**P3h2 (Prolyl 3-hydroxylase 2), Mus musculus**

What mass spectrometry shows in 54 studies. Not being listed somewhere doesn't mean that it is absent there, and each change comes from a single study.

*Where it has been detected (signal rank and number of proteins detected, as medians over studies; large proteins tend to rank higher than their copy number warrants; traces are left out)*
- iKras PDAC cells  #260 of 5100 (1 study)
- NCU10K cells  #340 of 3600 (1 study)
- cultured microglia  #520 of 7000 (1 study)
- bEnd.3 cells  #670 of 5600 (1 study)
- intestinal epithelial cells  #1400 of 7300 (1 study)
- podocytes  #1400 of 5500 (2 studies, 950 to 1800)
- fibroblasts  #1600 of 4800 (1 study)
- embryonic fibroblasts  #1900 of 6400 (9 studies, middle half 1600 to 2600)
- nucleus pulposus  #2100 of 4300 (1 study)
- glomeruli  #3200 of 9700 (1 study)
- kidney glomerulus  #3100 of 8800 (1 study)
- paw skin  #3100 of 6900 (2 studies, 1700 to 4500)
- muscle-tendon junction  #2300 of 3400 (1 study)
- tendon  #2400 of 3600 (1 study)
- B16-F10 cells  #3500 of 7400 (1 study)
- glomerulus  #3200 of 6100 (3 studies, 2500 to 3500)
- kidney  #3100 of 5700 (11 studies, middle half 3100 to 3900)
- kidney tubules  #3600 of 6100 (2 studies, 3100 to 4100)
- BV-2 cells  #4200 of 8100 (1 study)
- ovary  #4000 of 6900 (2 studies, 2900 to 5000)
- cancer-associated fibroblasts  #3600 of 5500 (1 study)
- cortical astrocytes  #4300 of 6500 (1 study)
- pancreatic cancer cells  #4900 of 7100 (1 study)

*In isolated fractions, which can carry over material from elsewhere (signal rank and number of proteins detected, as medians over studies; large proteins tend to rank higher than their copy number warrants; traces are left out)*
- small intestinal epithelial cells, membranes  #1600 of 6400 (1 study)
- mesothelial cells, membranes  #1700 of 6000 (1 study)

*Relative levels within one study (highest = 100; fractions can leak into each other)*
- podocytes 100, mesangial cells 13
- kidney 100

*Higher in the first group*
- epiblast-like cells differentiated for 48 h from mouse J1 embryonic stem cells vs naive mouse J1 embryonic stem cells cultured in 2i/LIF | epiblast-like cells (48 h differentiation) vs naive embryonic stem cells, both wild type | 2.7-fold (n=3)
- isolated glomeruli of mice | anti-THSD7A IgG vs control IgG, in wild-type mice | 1.6-fold (n=7)
- whole lenses of postnatal day 1 C57BL/6J mice | K6W-Ub transgenic vs wild type, at postnatal day 1 | 1.3-fold (n=3)
- mouse MIN6 pancreatic beta-cells | Tmed6 knockdown vs control | 1.7-fold (n=4)

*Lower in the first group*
- mouse EPP2 pancreatic cancer cells with doxycycline-induced Cas9 | 50 nM rapamycin (40 h) vs DMSO in control cells | 1.7-fold (n=5)
- mouse EPP2 pancreatic cancer cells with doxycycline-induced Cas9 | 50 nM rapamycin (40 h) vs DMSO in Ctu1 knockout cells | 1.8-fold (n=5)
- whole lenses of postnatal day 1 C57BL/6J mice vs whole lenses of embryonic day 15.5 C57BL/6J mice | postnatal day 1 vs embryonic day 15.5, wild type | 1.5-fold (n=3)
- leukemia stem cell-enriched GFP+Kit+ bone marrow cells from mice transplanted with LSK cells transduced with an oncogene | AML1-ETO-driven vs MLL-AF9-driven leukemia | 2.9-fold (n=4)
- Lin-negative leukemia stem cells sorted from spleens of leukemic mice | Slc6a6 (TauT) knockout vs wild type | 4.2-fold (n=5)
- quiescent primary lung fibroblasts from mice, grown to confluence in culture | 450 mOsm/l medium vs 350 mOsm/l control, both at 37 °C | 2.1-fold (n=2)
- MutuDC dendritic cell line from mouse | CpG vs mock | 4.8-fold (n=3)
- spleen of C57BL/6J mice | 4 weeks vs 1 week of age | 2.1-fold (n=10)

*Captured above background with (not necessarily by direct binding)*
- GFP-Trap pull-downs from N-WASP CRISPR knockout mouse KPC pancreatic cancer cells stably expressing GFP or GFP-N-WASP | GFP-N-WASP pull-down vs GFP alone, both stimulated with LPA for 15 min | 5.4-fold (n=3)
- streptavidin pull-downs from mouse MuTuDC dendritic cells expressing TurboID-IRAP | biotin added vs no biotin, after yeast cell uptake | quantified only in with biotin (n=4)

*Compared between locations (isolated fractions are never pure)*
- Mus musculus nuclear extract | kidney vs liver, ZT10 | quantified only in Kidney ZT10 (n=3)
- Mus musculus | lung vs kidney | quantified only in kidney (n=3)
- Mus musculus | podocytes vs endothelial cells | quantified only in podocyte (n=5)